== VIT_19s0014g02480, Probable bifunctional methylthioribulose-1-phosphate dehydratase/enolase-phosphatase E1 1 in Vitis vinifera ==

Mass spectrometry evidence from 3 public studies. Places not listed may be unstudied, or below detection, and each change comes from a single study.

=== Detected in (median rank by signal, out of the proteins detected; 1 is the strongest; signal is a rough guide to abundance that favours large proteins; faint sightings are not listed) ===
- leaf | rank 470 of 2900 (1 study)
- leaf (Vitis vinifera with Grapevine red blotch virus) | rank 530 of 3000 (1 study)
- young leaf | rank 500 of 2400 (1 study)
- young leaf (Vitis vinifera with Grapevine red blotch virus) | rank 570 of 2400 (1 study)
- leaf petiole | rank 1300 of 3900 (1 study)
- berry skin | rank 630 of 940 (1 study)
- leaf petiole (Vitis vinifera with Grapevine red blotch virus) | rank 1400 of 4000 (1 study)
- berry mesocarp | rank 800 of 1400 (1 study)